Cadm4 (Cell adhesion molecule 4) in Rattus norvegicus

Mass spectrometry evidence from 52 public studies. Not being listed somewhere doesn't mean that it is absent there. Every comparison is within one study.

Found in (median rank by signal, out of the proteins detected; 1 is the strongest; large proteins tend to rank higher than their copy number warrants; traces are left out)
* trigeminal ganglion [#150 of 4800 (1 study)]
* spinal cord [#450 of 5500 (4 studies, 230 to 490)]
* brain [#420 of 3200 (9 studies, middle half 380 to 720)]
* cerebrospinal fluid [#220 of 730 (2 studies, 200 to 250)]
* cerebellum molecular layer [#710 of 5100 (1 study)]
* cochlea [#460 of 2000 (1 study)]
* cerebellar white matter [#760 of 4900 (1 study)]
* neocortex [#670 of 3300 (1 study)]
* medial amygdala [#800 of 4500 (1 study)]
* hippocampus [#910 of 4200 (10 studies, middle half 690 to 1200)]
* cerebral cortex [#940 of 3900 (1 study)]
* medial prefrontal cortex [#1000 of 4500 (1 study)]
* frontal cortex [#1300 of 5800 (2 studies, 420 to 2200)]
* spinal dorsal horn [#810 of 1700 (1 study)]
* ependymal cells [#670 of 1100 (1 study)]
* nucleus accumbens [#1500 of 5900 (2 studies, 1200 to 1800)]
* cortical neurons [#1600 of 4700 (1 study)]
* INS-1E cells [#2500 of 10000 (1 study)]
* lateral septum [#1600 of 3800 (1 study)]
* oligodendrocyte precursor cells [#1600 of 3400 (1 study)]
* submandibular gland [#2000 of 4700 (1 study)]
* cardiac fibroblasts [#1600 of 2800 (1 study)]
* PC12 cells [#2600 of 3900 (1 study)]
* INS-1 cells [#3200 of 5000 (1 study)]
* heart primordium [#4700 of 7200 (1 study)]

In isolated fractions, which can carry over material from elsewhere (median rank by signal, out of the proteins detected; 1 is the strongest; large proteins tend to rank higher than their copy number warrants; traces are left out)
* cortical neurons, cell surface [#47 of 830 (1 study)]
* brain, synaptic vesicles [#400 of 2300 (2 studies, 300 to 510)]
* prefrontal cortex, synaptosomes [#450 of 1800 (1 study)]
* hippocampus, synaptoneurosomes [#720 of 3800 (1 study)]
* L6 myoblasts, membranes [#960 of 6200 (1 study)]
* hippocampus, synaptosomes [#570 of 2100 (1 study)]
* INS-1E cells, nucleus [#1600 of 9300 (1 study)]
* frontal cortex, synaptosomes [#1800 of 6700 (1 study)]

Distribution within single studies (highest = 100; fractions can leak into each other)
* brain 100, spleen 5
* fractions of INS-1E cells: nucleus 100, whole 44, membranes 29, cytoplasm 2

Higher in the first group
* secreted proteins in the culture medium of rat PC12 cells; VAMP7 knockout vs wild type: 4.7-fold (n=3)

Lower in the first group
* membrane-enriched fraction of rat L6 myoblast cell line differentiated into myotubes; 1 day of differentiation vs undifferentiated myoblasts: 1.5-fold (n=3)
* membrane-enriched fraction of rat L6 myoblast cell line differentiated into myotubes; 3 days of differentiation vs undifferentiated myoblasts: 3.4-fold (n=3)
* membrane-enriched fraction of rat L6 myoblast cell line differentiated into myotubes; 7-day myotubes vs undifferentiated myoblasts: 6.6-fold (n=3)

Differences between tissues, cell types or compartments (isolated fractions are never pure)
* Rattus norvegicus brain; synaptic vesicle fraction vs synaptosome fraction: 2-fold higher (n=3)
* Rattus norvegicus; brain vs liver: quantified only in brain (n=3)
* Rattus norvegicus; cardiac fibroblasts vs cardiomyocytes: 3-fold higher (n=3)
* Rattus norvegicus INS-1E cells; cytoplasm vs total lysate: 23-fold lower (n=3)
* Rattus norvegicus INS-1E cells; membrane fraction vs total lysate: 1.9-fold lower (n=3)
* Rattus norvegicus INS-1E cells; nucleus vs total lysate: 2.2-fold higher (n=3)